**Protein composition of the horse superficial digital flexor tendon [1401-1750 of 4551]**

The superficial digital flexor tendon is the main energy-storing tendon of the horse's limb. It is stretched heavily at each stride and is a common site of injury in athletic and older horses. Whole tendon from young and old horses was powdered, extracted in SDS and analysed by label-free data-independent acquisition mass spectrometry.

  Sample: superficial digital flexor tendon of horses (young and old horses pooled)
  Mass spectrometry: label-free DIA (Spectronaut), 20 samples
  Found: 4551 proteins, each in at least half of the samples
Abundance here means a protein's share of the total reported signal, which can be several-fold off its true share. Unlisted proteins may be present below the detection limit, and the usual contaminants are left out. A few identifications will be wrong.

| rank | symbol | name | amount (ppm) | seen in |
| --- | --- | --- | --- | --- |
| 1401 | SEC11A | Signal peptidase complex catalytic subunit SEC11 | 40 | 19/20 |
| 1402 | CPVL | Carboxypeptidase vitellogenic like | 40 | 20/20 |
| 1403 | DCTN4 | Dynactin subunit 4 | 39 | 20/20 |
| 1404 | HNRNPH2 | Heteroous nuclear ribonucleoprotein H2 | 39 | 20/20 |
| 1405 | COL11A1 | Collagen type XI alpha 1 chain | 39 | 20/20 |
| 1406 | A0A9L0RWE3 | Copper transport protein ATOX1 | 39 | 20/20 |
| 1407 | ENTPD2 | Ectonucleoside triphosphate diphosphohydrolase 2 | 39 | 20/20 |
| 1408 | CCAR2 | Cell cycle and apoptosis regulator 2 | 39 | 20/20 |
| 1409 | RPL18A | Ribosomal protein L18a | 39 | 20/20 |
| 1410 | HNRNPF | Heteroous nuclear ribonucleoprotein F | 39 | 20/20 |
| 1411 | PGP | Glycerol-3-phosphate phosphatase | 39 | 20/20 |
| 1412 | ISYNA1 | Inositol-3-phosphate synthase 1 | 39 | 20/20 |
| 1413 | CD63 | Tetraspanin | 39 | 20/20 |
| 1414 | SEPHS1 | Selenide, water dikinase 1 | 39 | 20/20 |
| 1415 | ACY1 | N-acyl-aliphatic-L-amino acid amidohydrolase | 39 | 20/20 |
| 1416 | NPLOC4 | NPL4 homolog, ubiquitin recognition factor | 39 | 20/20 |
| 1417 | SRPX | Sushi repeat containing protein X-linked | 39 | 20/20 |
| 1418 | GCDH | Glutaryl-CoA dehydrogenase, mitochondrial | 39 | 19/20 |
| 1419 | SFRP4 | Secreted frizzled related protein 4 | 39 | 20/20 |
| 1420 | CCS | Superoxide dismutase copper chaperone | 39 | 20/20 |
| 1421 | ACSF2 | Medium-chain acyl-CoA ligase ACSF2, mitochondrial | 39 | 20/20 |
| 1422 | GNB4 | G protein subunit beta 4 | 39 | 20/20 |
| 1423 | CTPS2 | CTP synthase | 39 | 20/20 |
| 1424 | UFL1 | E3 UFM1-protein ligase 1 | 39 | 20/20 |
| 1425 | PDLIM4 | PDZ and LIM domain 4 | 38 | 20/20 |
| 1426 | SERPINA5 | Serpin family A member 5 | 38 | 20/20 |
| 1427 | NDRG2 | Protein NDRG2 | 38 | 20/20 |
| 1428 | PSMB2 | Proteasome subunit beta | 38 | 20/20 |
| 1429 | VWA1 | von Willebrand factor A domain containing 1 | 38 | 20/20 |
| 1430 | DUSP3 | protein-serine/threonine phosphatase | 38 | 20/20 |
| 1431 | PLTP | Phospholipid transfer protein | 38 | 20/20 |
| 1432 | NSF | Vesicle-fusing ATPase | 38 | 20/20 |
| 1433 | EIF3M | Eukaryotic translation initiation factor 3 subunit M | 38 | 20/20 |
| 1434 | LANCL1 | Glutathione S-transferase LANCL1 | 38 | 20/20 |
| 1435 | CMAS | N-acylneuraminate cytidylyltransferase | 38 | 20/20 |
| 1436 | A0A3Q2H7D5 | Nudix hydrolase domain-containing protein | 38 | 18/20 |
| 1437 | DNPH1 | 2'-deoxynucleoside 5'-phosphate N-hydrolase 1 | 38 | 20/20 |
| 1438 | NUP205 | Nucleoporin 205 | 38 | 16/20 |
| 1439 | RPS15A | 40S ribosomal protein S15a | 38 | 20/20 |
| 1440 | PPP2R2A | Serine/threonine-protein phosphatase 2A 55 kDa regulatory subunit B | 38 | 20/20 |
| 1441 | FAM114A1 | Family with sequence similarity 114 member A1 | 38 | 20/20 |
| 1442 | TAX1BP3 | Tax1-binding protein 3 | 38 | 20/20 |
| 1443 | HCFC1 | Host cell factor C1 | 38 | 20/20 |
| 1444 | SRSF6 | Serine and arginine rich splicing factor 6 | 38 | 20/20 |
| 1445 | RPA3 | Replication protein A3 | 38 | 20/20 |
| 1446 | RNF114 | RING-type E3 ubiquitin transferase | 38 | 20/20 |
| 1447 | LOC111770931 | Acid ceramidase | 38 | 20/20 |
| 1448 | ABLIM1 | Actin binding LIM protein 1 | 38 | 20/20 |
| 1449 | PSMD8 | 26S proteasome non-ATPase regulatory subunit 8 | 38 | 20/20 |
| 1450 | NEDD8 | Ubiquitin-like protein NEDD8 | 38 | 18/20 |
| 1451 | CCT5 | T-complex protein 1 subunit epsilon | 38 | 20/20 |
| 1452 | TMBIM1 | Transmembrane BAX inhibitor motif containing 1 | 38 | 18/20 |
| 1453 | GGH | folate gamma-glutamyl hydrolase | 38 | 20/20 |
| 1454 | LOC100072612 | Purine nucleoside phosphorylase | 37 | 20/20 |
| 1455 | SRM | Spermidine synthase | 37 | 20/20 |
| 1456 | PPP1R2 | Protein phosphatase inhibitor 2 | 37 | 20/20 |
| 1457 | TBCC | Tubulin folding cofactor C | 37 | 20/20 |
| 1458 | DDX1 | ATP-dependent RNA helicase | 37 | 20/20 |
| 1459 | PRPF38B | Pre-mRNA processing factor 38B | 37 | 20/20 |
| 1460 | PDP1 | [Pyruvate dehydrogenase [acetyl-transferring]]-phosphatase 1, mitochondrial | 37 | 20/20 |
| 1461 | RPS27L | 40S ribosomal protein S27 | 37 | 20/20 |
| 1462 | SCRN1 | Secernin 1 | 37 | 20/20 |
| 1463 | ABR | Active breakpoint cluster region-related protein | 37 | 20/20 |
| 1464 | CDKN2C | Cyclin dependent kinase inhibitor 2C | 37 | 20/20 |
| 1465 | PPA2 | inorganic diphosphatase | 37 | 20/20 |
| 1466 | PPM1F | Protein phosphatase, Mg2+/Mn2+ dependent 1F | 37 | 20/20 |
| 1467 | CFDP1 | Craniofacial development protein 1 | 37 | 20/20 |
| 1468 | PSMD12 | Proteasome 26S subunit, non-ATPase 12 | 37 | 20/20 |
| 1469 | SMARCC2 | SWI/SNF related, matrix associated, actin dependent regulator of chromatin subfamily c member 2 | 37 | 20/20 |
| 1470 | MAPK14 | Mitogen-activated protein kinase 14 | 37 | 20/20 |
| 1471 | GLRX3 | Glutaredoxin 3 | 37 | 20/20 |
| 1472 | PRXL2A | Peroxiredoxin-like 2A | 37 | 20/20 |
| 1473 | DPM1 | Dolichol-phosphate mannosyltransferase subunit 1 | 37 | 20/20 |
| 1474 | AMPD2 | AMP deaminase | 37 | 20/20 |
| 1475 | RPL35 | Large ribosomal subunit protein uL29 | 37 | 20/20 |
| 1476 | TXNDC12 | Thioredoxin domain-containing protein 12 | 37 | 20/20 |
| 1477 | COPB1 | Coatomer subunit beta | 37 | 20/20 |
| 1478 | PPM1A | Protein phosphatase 1A | 37 | 20/20 |
| 1479 | ABCB6 | ATP-binding cassette sub-family B member 6 | 37 | 15/20 |
| 1480 | SPRYD4 | SPRY domain containing 4 | 37 | 20/20 |
| 1481 | NUCB1 | Nucleobindin-1 | 37 | 20/20 |
| 1482 | TOMM70 | Translocase of outer mitochondrial membrane 70 | 37 | 20/20 |
| 1483 | SAE1 | SUMO1 activating enzyme subunit 1 | 36 | 20/20 |
| 1484 | CSRP2 | Cysteine and glycine rich protein 2 | 36 | 20/20 |
| 1485 | CPB2 | Carboxypeptidase B2 | 36 | 20/20 |
| 1486 | MNDA | Myeloid cell nuclear differentiation antigen | 36 | 19/20 |
| 1487 | SERPINA6 | Corticosteroid-binding globulin | 36 | 19/20 |
| 1488 | CHMP3 | Charged multivesicular body protein 3 | 36 | 20/20 |
| 1489 | GFER | Sulfhydryl oxidase | 36 | 20/20 |
| 1490 | DENR | Density-regulated protein | 36 | 18/20 |
| 1491 | SAR1B | GTP-binding protein SAR1b | 36 | 20/20 |
| 1492 | COPG1 | Coatomer subunit gamma | 36 | 20/20 |
| 1493 | CD248 | CD248 molecule | 36 | 20/20 |
| 1494 | SNAP23 | Synaptosomal-associated protein | 36 | 20/20 |
| 1495 | EIF3I | Eukaryotic translation initiation factor 3 subunit I | 36 | 20/20 |
| 1496 | LOC111767503 | Tumor protein D52 | 36 | 20/20 |
| 1497 | ROCK2 | Rho-associated protein kinase 2 | 36 | 20/20 |
| 1498 | PPAT | Amidophosphoribosyltransferase | 36 | 18/20 |
| 1499 | MXRA5 | Matrix remodeling associated 5 | 36 | 20/20 |
| 1500 | MRC2 | Mannose receptor C type 2 | 36 | 20/20 |
| 1501 | TJP2 | Tight junction protein 2 | 36 | 20/20 |
| 1502 | AP2S1 | AP complex subunit sigma | 36 | 20/20 |
| 1503 | LSM7 | LSM7 homolog, U6 small nuclear RNA and mRNA degradation associated | 36 | 19/20 |
| 1504 | ALCAM | CD166 antigen | 36 | 20/20 |
| 1505 | PROS1 | Vitamin K-dependent protein S | 36 | 20/20 |
| 1506 | RARS1 | Arginine--tRNA ligase, cytoplasmic | 36 | 20/20 |
| 1507 | SLC25A12 | Solute carrier family 25 member 12 | 36 | 20/20 |
| 1508 | ADA | Adenosine deaminase | 36 | 20/20 |
| 1509 | GNPDA2 | Glucosamine-6-phosphate isomerase | 36 | 20/20 |
| 1510 | TXNRD1 | thioredoxin-disulfide reductase | 36 | 20/20 |
| 1511 | ASS1 | Argininosuccinate synthase | 36 | 20/20 |
| 1512 | PFDN4 | Prefoldin subunit 4 | 36 | 19/20 |
| 1513 | POGLUT1 | Protein O-glucosyltransferase 1 | 36 | 20/20 |
| 1514 | SERPINB1 | Leukocyte elastase inhibitor | 36 | 20/20 |
| 1515 | MYO1A | Unconventional myosin-Ia | 36 | 20/20 |
| 1516 | RAD23A | UV excision repair protein RAD23 | 36 | 20/20 |
| 1517 | ATP2A3 | Calcium-transporting ATPase | 36 | 20/20 |
| 1518 | HIKESHI | Protein Hikeshi | 36 | 20/20 |
| 1519 | CTSS | Cathepsin S | 36 | 20/20 |
| 1520 | GNA13 | G protein subunit alpha 13 | 36 | 20/20 |
| 1521 | LZIC | Leucine zipper and CTNNBIP1 domain containing | 36 | 20/20 |
| 1522 | AGA | Aspartylglucosaminidase | 35 | 20/20 |
| 1523 | TPMT | Thiopurine S-methyltransferase | 35 | 18/20 |
| 1524 | C1QC | Adiponectin B | 35 | 20/20 |
| 1525 | COPS2 | COP9 signalosome complex subunit 2 | 35 | 20/20 |
| 1526 | PITPNB | Phosphatidylinositol transfer protein beta isoform | 35 | 20/20 |
| 1527 | ASL | Argininosuccinate lyase | 35 | 20/20 |
| 1528 | PEF1 | Peflin | 35 | 20/20 |
| 1529 | BLMH | Bleomycin hydrolase | 35 | 20/20 |
| 1530 | DXO | Decapping nuclease | 35 | 17/20 |
| 1531 | BCAT1 | Branched-chain-amino-acid aminotransferase | 35 | 20/20 |
| 1532 | AARSD1 | Alanyl-tRNA synthetase domain containing 1 | 35 | 20/20 |
| 1533 | PYCR3 | Pyrroline-5-carboxylate reductase | 35 | 20/20 |
| 1534 | OMD | Osteomodulin | 35 | 20/20 |
| 1535 | AHCYL1 | Adenosylhomocysteinase like 1 | 35 | 20/20 |
| 1536 | ATP2A2 | Calcium-transporting ATPase | 35 | 20/20 |
| 1537 | NUCB2 | Nucleobindin 2 | 35 | 20/20 |
| 1538 | GALNS | N-acetylgalactosamine-6-sulfatase | 35 | 20/20 |
| 1539 | MOB1B | MOB kinase activator 1B | 35 | 20/20 |
| 1540 | SNX18 | Sorting nexin | 35 | 20/20 |
| 1541 | PCYT1B | choline-phosphate cytidylyltransferase | 35 | 20/20 |
| 1542 | SLC44A2 | Choline transporter-like protein | 35 | 20/20 |
| 1543 | RPL7 | Large ribosomal subunit protein uL30 | 35 | 20/20 |
| 1544 | UBE2K | Ubiquitin conjugating enzyme E2 K | 35 | 20/20 |
| 1545 | PIN1 | Peptidyl-prolyl cis-trans isomerase | 35 | 20/20 |
| 1546 | BTF3L4 | Transcription factor BTF3 | 35 | 20/20 |
| 1547 | TAPBP | Tapasin | 35 | 20/20 |
| 1548 | TUBB2B | Tubulin beta chain | 35 | 19/20 |
| 1549 | LOC100056556 | Lipocalin/cytosolic fatty-acid binding domain-containing protein | 35 | 14/20 |
| 1550 | RPA1 | Replication protein A subunit | 35 | 20/20 |
| 1551 | CPSF7 | Cleavage and polyadenylation specific factor 7 | 35 | 20/20 |
| 1552 | DNAJC8 | DnaJ heat shock protein family (Hsp40) member C8 | 35 | 20/20 |
| 1553 | BIN1 | Bridging integrator 1 | 34 | 20/20 |
| 1554 | PLPBP | Pyridoxal phosphate homeostasis protein | 34 | 20/20 |
| 1555 | ASRGL1 | Isoaspartyl peptidase/L-asparaginase | 34 | 20/20 |
| 1556 | DDX19A | RNA helicase | 34 | 20/20 |
| 1557 | PDE6D | Retinal rod rhodopsin-sensitive cGMP 3',5'-cyclic phosphodiesterase subunit delta | 34 | 20/20 |
| 1558 | PBDC1 | Polysaccharide biosynthesis domain containing 1 | 34 | 20/20 |
| 1559 | NIPSNAP2 | Nipsnap homolog 2 | 34 | 20/20 |
| 1560 | CSDE1 | Cold shock domain containing E1 | 34 | 20/20 |
| 1561 | HABP2 | Hyaluronan binding protein 2 | 34 | 20/20 |
| 1562 | LOC100073089 | Ectonucleotide pyrophosphatase/phosphodiesterase family member 3 | 34 | 20/20 |
| 1563 | PCDH1 | Protocadherin 1 | 34 | 19/20 |
| 1564 | BROX | BRO1 domain-containing protein BROX | 34 | 20/20 |
| 1565 | UFM1 | Ubiquitin-fold modifier 1 | 34 | 16/20 |
| 1566 | ADGRE5 | Adhesion G protein-coupled receptor E5 | 34 | 20/20 |
| 1567 | SNX12 | Sorting nexin 12 | 34 | 20/20 |
| 1568 | PAWR | Pro-apoptotic WT1 regulator | 34 | 20/20 |
| 1569 | SCCPDH | Saccharopine dehydrogenase-like oxidoreductase | 34 | 19/20 |
| 1570 | PAIP1 | Poly(A) binding protein interacting protein 1 | 34 | 20/20 |
| 1571 | RNASEK | Chromosome 17 open reading frame 49 | 34 | 20/20 |
| 1572 | NAMPT | Nicotinamide phosphoribosyltransferase | 34 | 20/20 |
| 1573 | CYB5B | Cytochrome b5 type B | 34 | 19/20 |
| 1574 | PCYOX1 | Prenylcysteine oxidase 1 | 34 | 20/20 |
| 1575 | HNRNPL | Heteroous nuclear ribonucleoprotein L | 34 | 20/20 |
| 1576 | SEPTIN6 | Septin | 34 | 20/20 |
| 1577 | CSF1R | receptor protein-tyrosine kinase | 34 | 19/20 |
| 1578 | PYGM | Alpha-1,4 glucan phosphorylase | 34 | 16/20 |
| 1579 | PRKAA1 | Acetyl-CoA carboxylase kinase | 34 | 19/20 |
| 1580 | EIF2S1 | Eukaryotic translation initiation factor 2 subunit 1 | 34 | 20/20 |
| 1581 | NDUFA12 | NADH dehydrogenase [ubiquinone] 1 alpha subcomplex subunit 12 | 34 | 20/20 |
| 1582 | TNN | Tenascin N | 34 | 18/20 |
| 1583 | CREG1 | Cellular repressor of E1A stimulateds 1 | 34 | 18/20 |
| 1584 | PPP3R1 | Protein phosphatase 3 regulatory subunit B, alpha | 34 | 20/20 |
| 1585 | NRF1 | Nuclear respiratory factor 1 | 34 | 19/20 |
| 1586 | F6Z4A7 | Ig-like domain-containing protein | 34 | 14/20 |
| 1587 | IVD | Isovaleryl-CoA dehydrogenase, mitochondrial | 34 | 20/20 |
| 1588 | COPS4 | COP9 signalosome complex subunit 4 | 34 | 20/20 |
| 1589 | CRABP2 | Cellular retinoic acid-binding protein 2 | 33 | 20/20 |
| 1590 | NDUFS2 | NADH dehydrogenase [ubiquinone] iron-sulfur protein 2, mitochondrial | 33 | 20/20 |
| 1591 | OXSR1 | Serine/threonine-protein kinase OSR1 | 33 | 20/20 |
| 1592 | BASP1 | Brain abundant membrane attached signal protein 1 | 33 | 20/20 |
| 1593 | SMC3 | Structural maintenance of chromosomes protein | 33 | 20/20 |
| 1594 | FGF2 | Fibroblast growth factor | 33 | 20/20 |
| 1595 | SLC12A4 | Solute carrier family 12 member 4 | 33 | 18/20 |
| 1596 | SF3A3 | Splicing factor 3a subunit 3 | 33 | 20/20 |
| 1597 | MMP14 | Matrix metallopeptidase 14 | 33 | 20/20 |
| 1598 | PRPS2 | Ribose-phosphate pyrophosphokinase 2 | 33 | 20/20 |
| 1599 | LOC100053318 | Adhesion G protein-coupled receptor E2 | 33 | 20/20 |
| 1600 | AXL | receptor protein-tyrosine kinase | 33 | 20/20 |
| 1601 | ADPRS | ADP-ribosylserine hydrolase | 33 | 20/20 |
| 1602 | RECQL | ATP-dependent DNA helicase | 33 | 20/20 |
| 1603 | PSMD2 | 26S proteasome non-ATPase regulatory subunit 2 | 33 | 20/20 |
| 1604 | AGK | Acylglycerol kinase, mitochondrial | 33 | 20/20 |
| 1605 | EDF1 | Endothelial differentiation related factor 1 | 33 | 20/20 |
| 1606 | REXO2 | RNA exonuclease 2 | 33 | 20/20 |
| 1607 | STAT5B | Signal transducer and activator of transcription | 33 | 20/20 |
| 1608 | DIABLO | Direct IAP-binding protein with low pI | 33 | 20/20 |
| 1609 | ARPC1A | Actin related protein 2/3 complex subunit 1A | 33 | 20/20 |
| 1610 | PRAF2 | PRA1 family protein | 33 | 16/20 |
| 1611 | DCPS | m7GpppX diphosphatase | 33 | 20/20 |
| 1612 | PRKAG1 | 5'-AMP-activated protein kinase subunit gamma-1 | 33 | 20/20 |
| 1613 | LYPLA1 | Acyl-protein thioesterase 1 | 33 | 18/20 |
| 1614 | NDUFS4 | NADH dehydrogenase [ubiquinone] iron-sulfur protein 4, mitochondrial | 33 | 19/20 |
| 1615 | NDUFB9 | NADH dehydrogenase [ubiquinone] 1 beta subcomplex subunit 9 | 33 | 20/20 |
| 1616 | NPC2 | NPC intracellular cholesterol transporter 2 | 33 | 20/20 |
| 1617 | CMTM3 | CKLF like MARVEL transmembrane domain containing 3 | 33 | 16/20 |
| 1618 | COPZ2 | Coatomer subunit zeta | 32 | 20/20 |
| 1619 | ARL8A | ADP ribosylation factor like GTPase 8A | 32 | 20/20 |
| 1620 | RNPEP | Arginyl aminopeptidase | 32 | 20/20 |
| 1621 | SRSF10 | Serine and arginine rich splicing factor 10 | 32 | 20/20 |
| 1622 | PGAM5 | Serine/threonine-protein phosphatase PGAM5, mitochondrial | 32 | 20/20 |
| 1623 | SAFB | Scaffold attachment factor B | 32 | 20/20 |
| 1624 | LOC100053583 | Prealbumin-like fold domain-containing protein | 32 | 20/20 |
| 1625 | RAB4A | Ras-related protein Rab-4 | 32 | 19/20 |
| 1626 | SNCA | Alpha-synuclein | 32 | 20/20 |
| 1627 | AP2M1 | AP-2 complex subunit mu | 32 | 20/20 |
| 1628 | COL5A2 | Collagen type V alpha 2 chain | 32 | 20/20 |
| 1629 | CYFIP1 | Cytoplasmic FMR1-interacting protein | 32 | 20/20 |
| 1630 | NENF | Neudesin neurotrophic factor | 32 | 20/20 |
| 1631 | LOC102148009 | Sulfotransferase | 32 | 19/20 |
| 1632 | SF1 | Splicing factor 1 | 32 | 20/20 |
| 1633 | PSMA2 | Proteasome subunit alpha type | 32 | 20/20 |
| 1634 | VASP | Vasodilator stimulated phosphoprotein | 32 | 20/20 |
| 1635 | CEPT1 | Choline/ethanolaminephosphotransferase 1 | 32 | 16/20 |
| 1636 | CLIC2 | Chloride intracellular channel 2 | 32 | 20/20 |
| 1637 | OCIAD1 | OCIA domain-containing protein 1 | 32 | 20/20 |
| 1638 | TSPAN9 | Tetraspanin 9 | 32 | 20/20 |
| 1639 | CFAP20 | Cilia- and flagella-associated protein 20 | 32 | 19/20 |
| 1640 | UBE2R2 | Ubiquitin conjugating enzyme E2 R2 | 32 | 19/20 |
| 1641 | ANTXR2 | Anthrax toxin receptor | 32 | 20/20 |
| 1642 | HPCA | Neuron-specific calcium-binding protein hippocalcin | 32 | 20/20 |
| 1643 | PSMD9 | 26S proteasome non-ATPase regulatory subunit 9 | 32 | 20/20 |
| 1644 | DNAJB2 | DnaJ heat shock protein family (Hsp40) member B2 | 32 | 20/20 |
| 1645 | TMED2 | Transmembrane p24 trafficking protein 2 | 32 | 20/20 |
| 1646 | C1QB | Adiponectin A | 32 | 20/20 |
| 1647 | PRG4 | SMB domain-containing protein | 32 | 20/20 |
| 1648 | CD36 | Platelet glycoprotein 4 | 32 | 20/20 |
| 1649 | RHOB | Ras homolog family member B | 32 | 20/20 |
| 1650 | RPL13A | Large ribosomal subunit protein uL13 | 32 | 18/20 |
| 1651 | ENO3 | Beta-enolase | 32 | 18/20 |
| 1652 | NME4 | Nucleoside diphosphate kinase | 32 | 20/20 |
| 1653 | OSBP | Oxysterol binding protein | 32 | 20/20 |
| 1654 | RRAGB | Ras-related GTP-binding protein | 32 | 20/20 |
| 1655 | NAXD | ATP-dependent (S)-NAD(P)H-hydrate dehydratase | 32 | 20/20 |
| 1656 | SDCBP | Syndecan binding protein | 32 | 20/20 |
| 1657 | ACP2 | Lysosomal acid phosphatase | 32 | 20/20 |
| 1658 | KHDRBS1 | KH RNA binding domain containing, signal transduction associated 1 | 31 | 20/20 |
| 1659 | RPL9 | Large ribosomal subunit protein uL6 | 31 | 20/20 |
| 1660 | CTNND1 | Catenin delta 1 | 31 | 20/20 |
| 1661 | RNPS1 | RNA-binding protein with serine-rich domain 1 | 31 | 19/20 |
| 1662 | SNRPD1 | Small nuclear ribonucleoprotein Sm D1 | 31 | 19/20 |
| 1663 | GLYR1 | Cytokine-like nuclear factor N-PAC | 31 | 19/20 |
| 1664 | BPGM | Phosphoglycerate mutase | 31 | 20/20 |
| 1665 | MMRN1 | Multimerin 1 | 31 | 20/20 |
| 1666 | FECH | Ferrochelatase | 31 | 20/20 |
| 1667 | SLC44A1 | Choline transporter-like protein | 31 | 20/20 |
| 1668 | ACIN1 | Apoptotic chromatin condensation inducer 1 | 31 | 20/20 |
| 1669 | MLEC | Malectin | 31 | 20/20 |
| 1670 | TECR | very-long-chain enoyl-CoA reductase | 31 | 19/20 |
| 1671 | CACYBP | Calcyclin-binding protein | 31 | 20/20 |
| 1672 | LRPAP1 | LDL receptor related protein associated protein 1 | 31 | 20/20 |
| 1673 | SARS1 | serine--tRNA ligase | 31 | 20/20 |
| 1674 | SLC25A4 | ADP/ATP translocase | 31 | 18/20 |
| 1675 | ANGPTL2 | Angiopoietin like 2 | 31 | 20/20 |
| 1676 | EEF1E1 | Eukaryotic translation elongation factor 1 epsilon 1 | 31 | 20/20 |
| 1677 | MAGOH | Mago homolog, exon junction complex subunit | 31 | 20/20 |
| 1678 | LOC100146514 | NADP-dependent oxidoreductase domain-containing protein | 31 | 20/20 |
| 1679 | DLG1 | Discs large MAGUK scaffold protein 1 | 31 | 20/20 |
| 1680 | PSMB7 | Proteasome subunit beta | 31 | 20/20 |
| 1681 | MAGT1 | Magnesium transporter protein 1 | 31 | 18/20 |
| 1682 | POR | NADPH--cytochrome P450 reductase | 31 | 19/20 |
| 1683 | PROC | Vitamin K-dependent protein C | 31 | 20/20 |
| 1684 | ATP2A1 | Calcium-transporting ATPase | 31 | 20/20 |
| 1685 | GNL1 | Guanine nucleotide-binding protein-like 1 | 30 | 20/20 |
| 1686 | CAPS | EF-hand domain-containing protein | 30 | 19/20 |
| 1687 | PSMD11 | 26S proteasome non-ATPase regulatory subunit 11 | 30 | 20/20 |
| 1688 | SURF4 | Surfeit locus protein 4 | 30 | 20/20 |
| 1689 | UBXN1 | UBX domain protein 1 | 30 | 19/20 |
| 1690 | SHMT1 | Serine hydroxymethyltransferase | 30 | 20/20 |
| 1691 | CSK | Tyrosine-protein kinase | 30 | 20/20 |
| 1692 | TXNL1 | Thioredoxin like 1 | 30 | 20/20 |
| 1693 | RAB31 | RAB31, member RAS onco family | 30 | 20/20 |
| 1694 | RARRES2 | Retinoic acid receptor responder protein 2 | 30 | 20/20 |
| 1695 | YKT6 | YKT6 v-SNARE homolog | 30 | 20/20 |
| 1696 | HNRNPA0 | Heterogeneous nuclear ribonucleoprotein A0 | 30 | 20/20 |
| 1697 | FBLIM1 | Filamin binding LIM protein 1 | 30 | 20/20 |
| 1698 | PLBD1 | Phospholipase B-like | 30 | 20/20 |
| 1699 | A0A9L0S3I7 | Interferon induced protein with tetratricopeptide repeats 5 | 30 | 20/20 |
| 1700 | TOMM40 | Mitochondrial import receptor subunit TOM40 homolog | 30 | 20/20 |
| 1701 | SMOC1 | SPARC related modular calcium binding 1 | 30 | 20/20 |
| 1702 | NDUFAB1 | Acyl carrier protein | 30 | 20/20 |
| 1703 | PPP1CC | Serine/threonine-protein phosphatase | 30 | 19/20 |
| 1704 | FKBP10 | peptidylprolyl isomerase | 30 | 20/20 |
| 1705 | UBTF | Upstream binding transcription factor | 30 | 20/20 |
| 1706 | EIF2A | Eukaryotic translation initiation factor 2A | 30 | 20/20 |
| 1707 | PSMB3 | Proteasome subunit beta | 30 | 20/20 |
| 1708 | LOC100054260 | Sodium/nucleoside cotransporter | 30 | 20/20 |
| 1709 | TMEM65 | Transmembrane protein 65 | 30 | 20/20 |
| 1710 | TMOD1 | Tropomodulin 1 | 30 | 20/20 |
| 1711 | PSMC4 | 26S proteasome regulatory subunit 6B | 30 | 20/20 |
| 1712 | RRAGC | Ras-related GTP-binding protein | 30 | 20/20 |
| 1713 | HHIPL2 | HHIP like 2 | 30 | 20/20 |
| 1714 | RBMS3 | RNA binding motif single stranded interacting protein 3 | 30 | 18/20 |
| 1715 | FAM3C | Protein FAM3C | 30 | 20/20 |
| 1716 | GDF10 | Bone morphogenetic protein 3 | 30 | 10/20 |
| 1717 | BCL2L13 | BCL2 like 13 | 29 | 20/20 |
| 1718 | LONP1 | Lon protease homolog, mitochondrial | 29 | 20/20 |
| 1719 | PMPCA | Alpha-MPP | 29 | 17/20 |
| 1720 | A0A3Q2GWK9 | Eukaryotic translation initiation factor 3 30 kDa subunit | 29 | 17/20 |
| 1721 | STK24 | non-specific serine/threonine protein kinase | 29 | 20/20 |
| 1722 | THSD4 | Thrombospondin type 1 domain containing 4 | 29 | 20/20 |
| 1723 | A0A3Q2HCA2 | Interleukin 17D | 29 | 16/20 |
| 1724 | GM2A | GM2 activator protein | 29 | 20/20 |
| 1725 | SNX4 | Sorting nexin 4 | 29 | 20/20 |
| 1726 | PTGR2 | Prostaglandin reductase 2 | 29 | 20/20 |
| 1727 | EIF4EBP1 | Eukaryotic translation initiation factor 4E binding protein 1 | 29 | 18/20 |
| 1728 | SMC1A | Structural maintenance of chromosomes protein | 29 | 20/20 |
| 1729 | FBLN7 | Fibulin 7 | 29 | 20/20 |
| 1730 | SLC25A11 | Mitochondrial 2-oxoglutarate/malate carrier protein | 29 | 20/20 |
| 1731 | CDH11 | Cadherin 11 | 29 | 20/20 |
| 1732 | SDHC | Succinate dehydrogenase cytochrome b560 subunit, mitochondrial | 29 | 20/20 |
| 1733 | TIMM9 | Mitochondrial import inner membrane translocase subunit | 29 | 18/20 |
| 1734 | SSBP3 | Single stranded DNA binding protein 3 | 29 | 20/20 |
| 1735 | SORD | Sorbitol dehydrogenase | 29 | 20/20 |
| 1736 | PRNP | Major prion protein | 29 | 20/20 |
| 1737 | CPOX | coproporphyrinogen oxidase | 29 | 20/20 |
| 1738 | MAOB | Amine oxidase | 29 | 20/20 |
| 1739 | CLPP | ATP-dependent Clp protease proteolytic subunit | 29 | 20/20 |
| 1740 | HSD17B4 | Hydroxysteroid 17-beta dehydrogenase 4 | 29 | 20/20 |
| 1741 | LMBRD1 | Lysosomal cobalamin transport escort protein LMBD1 | 29 | 19/20 |
| 1742 | CD200 | CD200 molecule | 29 | 20/20 |
| 1743 | EIF4G1 | Eukaryotic translation initiation factor 4 gamma 1 | 29 | 20/20 |
| 1744 | RPRD1B | Regulation of nuclear pre-mRNA domain-containing protein | 29 | 20/20 |
| 1745 | LETM1 | Mitochondrial proton/calcium exchanger protein | 29 | 20/20 |
| 1746 | XPNPEP1 | X-prolyl aminopeptidase 1 | 29 | 20/20 |
| 1747 | GAR1 | H/ACA ribonucleoprotein complex subunit | 29 | 19/20 |
| 1748 | CLEC14A | C-type lectin domain containing 14A | 29 | 20/20 |
| 1749 | ITM2B | Integral membrane protein 2 | 29 | 19/20 |
| 1750 | CAMK2D | Calcium/calmodulin-dependent protein kinase type II subunit delta | 29 | 20/20 |